## Vibrio cholerae VC_1289 (Methyl-accepting chemotaxis protein) [Q9KSG7]

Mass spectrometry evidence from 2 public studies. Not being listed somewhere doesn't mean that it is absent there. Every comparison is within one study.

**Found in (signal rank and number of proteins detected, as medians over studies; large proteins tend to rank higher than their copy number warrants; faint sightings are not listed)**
* cultured cells [no. 800 of 2200 (1 study)]

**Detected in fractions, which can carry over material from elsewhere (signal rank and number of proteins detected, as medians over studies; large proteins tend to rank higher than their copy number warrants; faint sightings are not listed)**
* cultured cells, membranes [no. 500 of 1700 (1 study)]

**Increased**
* Vibrio cholerae N16961 cells; rpoN knockout vs parent strain: 1.6-fold (n=4)